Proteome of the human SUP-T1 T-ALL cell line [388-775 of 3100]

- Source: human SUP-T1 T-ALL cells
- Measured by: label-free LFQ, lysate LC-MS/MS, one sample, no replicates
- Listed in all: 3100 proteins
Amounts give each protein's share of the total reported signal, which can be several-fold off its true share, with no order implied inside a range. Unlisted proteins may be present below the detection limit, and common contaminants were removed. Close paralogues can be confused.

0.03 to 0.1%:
Apoptotic chromatin condensation inducer in the nucleus (ACIN1); Aconitate hydratase, mitochondrial (ACO2); Double-stranded RNA-specific adenosine deaminase (ADAR); Alcohol dehydrogenase class-3 (ADH5); Activator of 90 kDa heat shock protein ATPase homolog 1 (AHSA1); Acidic leucine-rich nuclear phosphoprotein 32 family member B (ANP32B); Annexin A5 (ANXA5); DNA repair nuclease/redox regulator APEX1 (APEX1); Actin-related protein 2/3 complex subunit 1B (ARPC1B); Actin-related protein 2/3 complex subunit 2 (ARPC2); Sarcoplasmic/endoplasmic reticulum calcium ATPase 3 (ATP2A3); ATP synthase peripheral stalk subunit d, mitochondrial (ATP5PD); Barrier-to-autointegration factor (BANF1); BolA-like protein 2 (BOLA2); Transcription factor BTF3 (BTF3); Chromobox protein homolog 5 (CBX5); Cell cycle and apoptosis regulator protein 2 (CCAR2); Hsp90 co-chaperone Cdc37 (CDC37); Cyclin-dependent kinase 1 (CDK1/CDK3/CDK15/…); Cytoskeleton-associated protein 5 (CKAP5); Coatomer subunit beta' (COPB2); Cellular retinoic acid-binding protein 1 (CRABP1); Cold shock domain-containing protein E1 (CSDE1).
Casein kinase II subunit alpha (CSNK2A1/CSNK2A3); Casein kinase II subunit beta (CSNK2B); DAZ-associated protein 1 (DAZAP1); Drebrin (DBN1); ATP-dependent RNA helicase DDX1 (DDX1); Probable ATP-dependent RNA helicase DDX46 (DDX46); Probable ATP-dependent RNA helicase DDX6 (DDX6); DnaJ homolog subfamily A member 1 (DNAJA1); DnaJ homolog subfamily A member 2 (DNAJA2); Dedicator of cytokinesis protein 2 (DOCK2); Delta(3,5)-Delta(2,4)-dienoyl-CoA isomerase, mitochondrial (ECH1); Eukaryotic translation initiation factor 2 subunit 2 (EIF2S2); Eukaryotic translation initiation factor 3 subunit E (EIF3E); Eukaryotic translation initiation factor 3 subunit F (EIF3F); Eukaryotic translation initiation factor 3 subunit I (EIF3I); Eukaryotic translation initiation factor 3 subunit L (EIF3L); Eukaryotic translation initiation factor 4H (EIF4H); Eukaryotic translation initiation factor 6 (EIF6); S-formylglutathione hydrolase (ESD); RNA-binding protein EWS (EWSR1); Phenylalanine--tRNA ligase beta subunit (FARSB); Farnesyl pyrophosphate synthase (FDPS); Fermitin family homolog 3 (FERMT3).
Fumarate hydratase, mitochondrial (FH); Peptidyl-prolyl cis-trans isomerase FKBP3 (FKBP3); Glutamine--fructose-6-phosphate aminotransferase [isomerizing] 1 (GFPT1); Glyoxalase domain-containing protein 4 (GLOD4); Guanine nucleotide-binding protein G(i) subunit alpha-2 (GNAI2); Eukaryotic peptide chain release factor GTP-binding subunit ERF3A (GSPT1); Glutathione reductase, mitochondrial (GSR); Histone H1.4 (H1-4/H1-1/H1-6); Histone H2A.V (H2AZ2/H2AZ1); Hydroxyacyl-coenzyme A dehydrogenase, mitochondrial (HADH); Trifunctional enzyme subunit alpha, mitochondrial (HADHA); Host cell factor 1 (HCFC1); Hydroxymethylglutaryl-CoA synthase, cytoplasmic (HMGCS1/HMGCS2); Heterogeneous nuclear ribonucleoprotein H3 (HNRNPH3); Heterogeneous nuclear ribonucleoprotein U-like protein 2 (HNRNPUL2); Heterochromatin protein 1-binding protein 3 (HP1BP3); Hypoxanthine-guanine phosphoribosyltransferase (HPRT1); 3-hydroxyacyl-CoA dehydrogenase type-2 (HSD17B10); Ras GTPase-activating-like protein IQGAP1 (IQGAP1); Jupiter microtubule associated homolog 1 (JPT1); KH domain-containing, RNA-binding, signal transduction-associated protein 1 (KHDRBS1/KHDRBS2); Leukotriene A-4 hydrolase (LTA4H); Microtubule-associated protein 4 (MAP4).
Methionine--tRNA ligase, cytoplasmic (MARS1); S-adenosylmethionine synthase isoform type-2 (MAT2A/MAT1A); Proliferation marker protein Ki-67 (MKI67); Metastasis-associated protein MTA2 (MTA2); Myotrophin (MTPN); Alpha-soluble NSF attachment protein (NAPA/NAPB); Asparagine--tRNA ligase, cytoplasmic (NARS1); Nucleolar protein 56 (NOP56); Puromycin-sensitive aminopeptidase (NPEPPS/NPEPPSL1); RNA cytosine C(5)-methyltransferase NSUN2 (NSUN2); Cleavage and polyadenylation specificity factor subunit 5 (NUDT21); ADP-sugar pyrophosphatase (NUDT5); Nuclear mitotic apparatus protein 1 (NUMA1); Nuclear transport factor 2 (NUTF2); Obg-like ATPase 1 (OLA1); Ubiquitin thioesterase OTUB1 (OTUB1); Platelet-activating factor acetylhydrolase IB subunit beta (PAFAH1B1); Platelet-activating factor acetylhydrolase IB subunit alpha1 (PAFAH1B3); Protein-L-isoaspartate(D-aspartate) O-methyltransferase (PCMT1); Pyruvate dehydrogenase E1 component subunit beta, mitochondrial (PDHB); Protein disulfide-isomerase A6 (PDIA6); Sister chromatid cohesion protein PDS5 homolog A (PDS5A); Phosphoribosylformylglycinamidine synthase (PFAS).
Purine nucleoside phosphorylase (PNP); Protein phosphatase 1G (PPM1G); Serine/threonine-protein phosphatase PP1-alpha catalytic subunit (PPP1CA); cAMP-dependent protein kinase type I-alpha regulatory subunit (PRKAR1A); Ribose-phosphate pyrophosphokinase 2 (PRPS2); Proteasome subunit alpha type-1 (PSMA1); Proteasome subunit beta type-1 (PSMB1); Proteasome subunit beta type-2 (PSMB2); Proteasome subunit beta type-6 (PSMB6); 26S proteasome regulatory subunit 4 (PSMC1); 26S proteasome regulatory subunit 6B (PSMC4); 26S proteasome regulatory subunit 8 (PSMC5); 26S proteasome non-ATPase regulatory subunit 11 (PSMD11); 26S proteasome non-ATPase regulatory subunit 13 (PSMD13); 26S proteasome non-ATPase regulatory subunit 3 (PSMD3); Proteasome activator complex subunit 1 (PSME1); Prostaglandin E synthase 3 (PTGES3); Ras-related protein Rab-1B (RAB1B/RAB1C); RNA-binding protein Raly (RALY); E3 SUMO-protein ligase RanBP2 (RANBP2/RGPD5/RGPD4); Ran GTPase-activating protein 1 (RANGAP1); Rap1 GTPase-GDP dissociation stimulator 1 (RAP1GDS1); RNA-binding protein 39 (RBM39).
RNA-binding protein 8A (RBM8A); Regulator of chromosome condensation (RCC1); Transforming protein RhoA (RHOA/RHOB); Large ribosomal subunit protein eL22 (RPL22); Large ribosomal subunit protein uL24 (RPL26); Large ribosomal subunit protein uL15 (RPL27A); Large ribosomal subunit protein eL29 (RPL29); Large ribosomal subunit protein eL34 (RPL34); Large ribosomal subunit protein uL29 (RPL35); Large ribosomal subunit protein eL33 (RPL35A); Large ribosomal subunit protein eL36 (RPL36); Large ribosomal subunit protein eL42 (RPL36A/RPL36AL); Small ribosomal subunit protein eS10 (RPS10/RPS10P5); Small ribosomal subunit protein eS17 (RPS17); Small ribosomal subunit protein uS10 (RPS20); Small ribosomal subunit protein eS24 (RPS24); Small ribosomal subunit protein eS26 (RPS26/RPS26P11); Small ribosomal subunit protein eS7 (RPS7); Ribonucleoside-diphosphate reductase large subunit (RRM1); RNA-splicing ligase RtcB homolog (RTCB); Serine--tRNA ligase, cytoplasmic (SARS1); Septin-6 (SEPTIN6); Protein SET (SET).
Splicing factor 3A subunit 3 (SF3A3); Sideroflexin-1 (SFXN1); S-phase kinase-associated protein 1 (SKP1); SWI/SNF complex subunit SMARCC1 (SMARCC1); Structural maintenance of chromosomes protein 3 (SMC3); U1 small nuclear ribonucleoprotein 70 kDa (SNRNP70); NHP2-like protein 1 (SNU13); Sorcin (SRI); Signal recognition particle 14 kDa protein (SRP14); Serine/arginine repetitive matrix protein 2 (SRRM2); Serrate RNA effector molecule homolog (SRRT); Lupus La protein (SSB); Serine-threonine kinase receptor-associated protein (STRAP); Threonine--tRNA ligase 1, cytoplasmic (TARS1); Tripeptidyl-peptidase 2 (TPP2); Transformer-2 protein homolog beta (TRA2B); Heat shock protein 75 kDa, mitochondrial (TRAP1); Tubulin alpha-1C chain (TUBA1C); Thioredoxin-like protein 1 (TXNL1); Splicing factor U2AF 35 kDa subunit (U2AF1/U2AF1L4); Ubiquitin-conjugating enzyme E2 variant 1 (UBE2V1); UTP--glucose-1-phosphate uridylyltransferase (UGP2); Cytochrome b-c1 complex subunit 1, mitochondrial (UQCRC1).
Cytochrome b-c1 complex subunit 2, mitochondrial (UQCRC2); Ubiquitin carboxyl-terminal hydrolase 5 (USP5); Synaptic vesicle membrane protein VAT-1 homolog (VAT1); Non-selective voltage-gated ion channel VDAC3 (VDAC3); Exportin-1 (XPO1).

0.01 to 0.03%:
ATP-binding cassette sub-family E member 1 (ABCE1); Acetyl-CoA acetyltransferase, cytosolic (ACAT2); Alpha-actinin-1 (ACTN1/ACTN2); Alpha-centractin (ACTR1A); Adenylosuccinate lyase (ADSL); Adenylosuccinate synthetase isozyme 2 (ADSS2/ADSS1); Alkyldihydroxyacetonephosphate synthase, peroxisomal (AGPS); Apoptosis-inducing factor 1, mitochondrial (AIFM1); Aminoacyl tRNA synthase complex-interacting multifunctional protein 1 (AIMP1); AH receptor-interacting protein (AIP); Aldo-keto reductase family 1 member B1 (AKR1B1/AKR1B15).
Delta-1-pyrroline-5-carboxylate synthase (ALDH18A1); 4-trimethylaminobutyraldehyde dehydrogenase (ALDH9A1); Acidic leucine-rich nuclear phosphoprotein 32 family member E (ANP32E); Annexin A7 (ANXA7); AP-2 complex subunit beta (AP2B1); Acylamino-acid-releasing enzyme (APEH); Apoptosis inhibitor 5 (API5); Adenine phosphoribosyltransferase (APRT); Coatomer subunit delta (ARCN1); Rho guanine nucleotide exchange factor 1 (ARHGEF1); Actin-related protein 2/3 complex subunit 4 (ARPC4).
Actin-related protein 2/3 complex subunit 5 (ARPC5); ATPase family AAA domain-containing protein 2 (ATAD2); ATPase family AAA domain-containing protein 3A (ATAD3A/ATAD3C); ATP synthase F(1) complex subunit gamma, mitochondrial (ATP5F1C); ATP synthase F(1) complex subunit delta, mitochondrial (ATP5F1D); ATP synthase peripheral stalk subunit b, mitochondrial (ATP5PB); Ataxin-10 (ATXN10); Tyrosine-protein kinase BAZ1B (BAZ1B); Bleomycin hydrolase (BLMH); Biliverdin reductase A (BLVRA); Caprin-1 (CAPRIN1).
F-actin-capping protein subunit alpha-2 (CAPZA2); Chromobox protein homolog 1 (CBX1); Cell division control protein 42 homolog (CDC42/RHOJ/RHOQ); Cell division cycle 5-like protein (CDC5L); Cyclin-dependent kinase 6 (CDK6); Calcium homeostasis endoplasmic reticulum protein (CHERP); Cysteine and histidine-rich domain-containing protein 1 (CHORDC1); Methylosome subunit pICln (CLNS1A); Coatomer subunit beta (COPB1); COP9 signalosome complex subunit 4 (COPS4); COP9 signalosome complex subunit 6 (COPS6).
Coronin-1C (CORO1C/CORO6); Cytochrome c oxidase subunit 4 isoform 1, mitochondrial (COX4I1); Cytochrome c oxidase subunit 5A, mitochondrial (COX5A); Cleavage and polyadenylation specificity factor subunit 6 (CPSF6); CYFIP-related Rac1 interactor B (CYRIB); Drebrin-like protein (DBNL); Deoxycytidine kinase (DCK); Dynactin subunit 2 (DCTN2); ATP-dependent RNA helicase DDX18 (DDX18); ATP-dependent RNA helicase DDX19A (DDX19A/DDX19B/DDX25); ATP-dependent RNA helicase DDX39A (DDX39A).
ATP-dependent RNA helicase DDX42 (DDX42); Protein DEK (DEK); H/ACA ribonucleoprotein complex subunit DKC1 (DKC1); Dihydrolipoyllysine-residue acetyltransferase component of pyruvate dehydrogenase complex, mitochondrial (DLAT); DnaJ homolog subfamily C member 7 (DNAJC7); Dynamin-2 (DNM2); Dynein light chain 2, cytoplasmic (DYNLL2); Enhancer of mRNA-decapping protein 4 (EDC4); Eukaryotic translation initiation factor 3 subunit D (EIF3D); Eukaryotic translation initiation factor 3 subunit G (EIF3G); Eukaryotic translation initiation factor 3 subunit J (EIF3J).
Eukaryotic translation initiation factor 3 subunit K (EIF3K); Eukaryotic translation initiation factor 3 subunit M (EIF3M); Eukaryotic translation initiation factor 4 gamma 2 (EIF4G2); Eukaryotic translation initiation factor 5 (EIF5); Eukaryotic translation initiation factor 5B (EIF5B); Elongin-C (ELOC); Gamma-enolase (ENO2); Eukaryotic peptide chain release factor subunit 1 (ETF1); Electron transfer flavoprotein subunit alpha, mitochondrial (ETFA); Flap endonuclease 1 (FEN1); Peptidyl-prolyl cis-trans isomerase FKBP1A (FKBP1A).
Filamin-B (FLNB); Far upstream element-binding protein 3 (FUBP3); Stalled ribosome sensor GCN1 (GCN1); Glutaminase kidney isoform, mitochondrial (GLS); Aspartate aminotransferase, cytoplasmic (GOT1); Growth factor receptor-bound protein 2 (GRB2); Glutathione synthetase (GSS); Glutathione S-transferase omega-1 (GSTO1); Histone H2A type 1-C (H2AC6/H2AC25/H2AC4); Trifunctional enzyme subunit beta, mitochondrial (HADHB); Histidine--tRNA ligase, cytoplasmic (HARS1).
Hematopoietic lineage cell-specific protein (HCLS1); Hepatoma-derived growth factor (HDGF); Hexokinase-1 (HK1/HKDC1); Heterogeneous nuclear ribonucleoprotein D-like (HNRNPDL); Heterogeneous nuclear ribonucleoprotein U-like protein 1 (HNRNPUL1); Peroxisomal multifunctional enzyme type 2 (HSD17B4); Putative heat shock protein HSP 90-beta 2 (HSP90AB2P); E3 ubiquitin-protein ligase HUWE1 (HUWE1); Isocitrate dehydrogenase [NAD] subunit alpha, mitochondrial (IDH3A); Cation-independent mannose-6-phosphate receptor (IGF2R); Importin-7 (IPO7).
Kinesin-1 heavy chain (KIF5B); Cytosol aminopeptidase (LAP3); LIM and SH3 domain protein 1 (LASP1/NEBL); Delta(14)-sterol reductase LBR (LBR); Tyrosine-protein kinase Lck (LCK); DNA ligase 1 (LIG1); Protein ERGIC-53 (LMAN1); Lamin-B2 (LMNB2); Lon protease homolog, mitochondrial (LONP1); Leucine-rich repeat-containing protein 47 (LRRC47); Protein mago nashi homolog 2 (MAGOHB).
Microtubule-associated protein 1A (MAP1A); MARCKS-related protein (MARCKSL1); Myb-binding protein 1A (MYBBP1A); Nicotinamide phosphoribosyltransferase (NAMPT); Nucleosome assembly protein 1-like 4 (NAP1L4); Condensin complex subunit 1 (NCAPD2); NADH-ubiquinone oxidoreductase 75 kDa subunit, mitochondrial (NDUFS1); NAD(P) transhydrogenase, mitochondrial (NNT); Nucleolar and coiled-body phosphoprotein 1 (NOLC1); 28S rRNA (cytosine(4447)-C(5))-methyltransferase (NOP2); Nucleolar protein 58 (NOP58).
Nuclear pore membrane glycoprotein 210 (NUP210); Nuclear pore complex protein Nup93 (NUP93); Ornithine aminotransferase, mitochondrial (OAT); Succinyl-CoA:3-ketoacid coenzyme A transferase 1, mitochondrial (OXCT1/OXCT2); Polyadenylate-binding protein 2 (PABPN1/BCL2L2/PABPN1L); Programmed cell death protein 5 (PDCD5); Pyruvate dehydrogenase E1 component subunit alpha, somatic form, mitochondrial (PDHA1/PDHA2); Prefoldin subunit 5 (PFDN5); Phosphopentomutase (PGM2); PHD finger-like domain-containing protein 5A (PHF5A); Phosphatidylinositol transfer protein beta isoform (PITPNB).
Pinin (PNN); Serine/threonine-protein phosphatase 2A 56 kDa regulatory subunit delta isoform (PPP2R5D); Serine/threonine-protein phosphatase 5 (PPP5C); Protein arginine N-methyltransferase 5 (PRMT5); Pre-mRNA-processing factor 6 (PRPF6); Phosphoserine aminotransferase (PSAT1); Proteasome subunit alpha type-3 (PSMA3); Proteasome subunit beta type-3 (PSMB3); Proteasome subunit beta type-5 (PSMB5); 26S proteasome regulatory subunit 10B (PSMC6); 26S proteasome non-ATPase regulatory subunit 12 (PSMD12).
26S proteasome non-ATPase regulatory subunit 4 (PSMD4); 26S proteasome non-ATPase regulatory subunit 6 (PSMD6); Proteasome activator complex subunit 2 (PSME2); Proteasome activator complex subunit 3 (PSME3); Paraspeckle component 1 (PSPC1); Ras-related protein Rab-5C (RAB5C); Ras-related protein Rab-6A (RAB6A/RAB6B/RAB6C); UV excision repair protein RAD23 homolog B (RAD23B); Ras-related protein Rap-1b (RAP1B/RAP1BL); RNA-binding protein 3 (RBM3); RNA-binding protein 4 (RBM4).
ATP-dependent DNA helicase Q1 (RECQL); Ribonuclease inhibitor (RNH1); RNA-binding protein with serine-rich domain 1 (RNPS1); Replication protein A 32 kDa subunit (RPA2); Large ribosomal subunit protein eL19 (RPL19); Large ribosomal subunit protein eL28 (RPL28); Large ribosomal subunit protein eL32 (RPL32); Large ribosomal subunit protein eL43 (RPL37A/RPL37AP8); Large ribosomal subunit protein eL38 (RPL38); Large ribosomal subunit protein P1 (RPLP1); Dolichyl-diphosphooligosaccharide--protein glycosyltransferase subunit 2 (RPN2).
Small ribosomal subunit protein eS21 (RPS21); Small ribosomal subunit protein uS12 (RPS23); Small ribosomal subunit protein eS27 (RPS27); Ribonucleoside-diphosphate reductase subunit M2 (RRM2/RRM2B); Ribosomal L1 domain-containing protein 1 (RSL1D1); Reticulon-4 (RTN4); RNA transcription, translation and transport factor protein (RTRAF); Phosphatidylinositol-3-phosphatase SAC1 (SACM1L); SUMO-activating enzyme subunit 1 (SAE1); Sterol carrier protein 2 (SCP2); Succinate dehydrogenase [ubiquinone] flavoprotein subunit, mitochondrial (SDHA).
Protein SEC13 homolog (SEC13); Splicing factor 1 (SF1); Small glutamine-rich tetratricopeptide repeat-containing protein alpha (SGTA); Serine hydroxymethyltransferase, cytosolic (SHMT1); Mitochondrial 2-oxoglutarate/malate carrier protein (SLC25A11); ADP/ATP translocase 3 (SLC25A6); Amino acid transporter heavy chain SLC3A2 (SLC3A2); SWI/SNF-related matrix-associated actin-dependent regulator of chromatin subfamily A member 4 (SMARCA4); Structural maintenance of chromosomes protein 2 (SMC2); Structural maintenance of chromosomes protein 4 (SMC4); WD40 repeat-containing protein SMU1 (SMU1).
U2 small nuclear ribonucleoprotein A' (SNRPA1); Small nuclear ribonucleoprotein Sm D1 (SNRPD1); Small nuclear ribonucleoprotein E (SNRPE); Sorting nexin-1 (SNX1); Sorbitol dehydrogenase (SORD); Signal recognition particle subunit SRP72 (SRP72); Serine/arginine-rich splicing factor 9 (SRSF9); Activated RNA polymerase II transcriptional coactivator p15 (SUB1); Protein SGT1 homolog (SUGT1); Small ubiquitin-related modifier 2 (SUMO2/SUMO4/SUMO3); TAR DNA-binding protein 43 (TARDBP).
Transcription elongation factor A protein 1 (TCEA1); Transcription elongation regulator 1 (TCERG1); Thyroid hormone receptor-associated protein 3 (THRAP3); Thioredoxin-related transmembrane protein 1 (TMX1); Transportin-1 (TNPO1); DNA topoisomerase 2-beta (TOP2B); Translin (TSN); Tubulin--tyrosine ligase-like protein 12 (TTLL12); Titin (TTN); Tubulin alpha-1A chain (TUBA1A/TUBA3E); Thioredoxin reductase 1, cytoplasmic (TXNRD1).
Thymidylate synthase (TYMS); U2 snRNP-associated SURP motif-containing protein (U2SURP); SUMO-activating enzyme subunit 2 (UBA2); Ubiquitin-associated protein 2-like (UBAP2L); SUMO-conjugating enzyme UBC9 (UBE2I); Ubiquitin carboxyl-terminal hydrolase isozyme L5 (UCHL5); UDP-glucose:glycoprotein glucosyltransferase 1 (UGGT1/UGGT2); Ubiquitin carboxyl-terminal hydrolase 7 (USP7); Vacuolar protein sorting-associated protein 35 (VPS35); Serine/threonine-protein kinase VRK1 (VRK1); Tryptophan--tRNA ligase, cytoplasmic (WARS1).
Methylosome protein WDR77 (WDR77); 5'-3' exoribonuclease 2 (XRN2).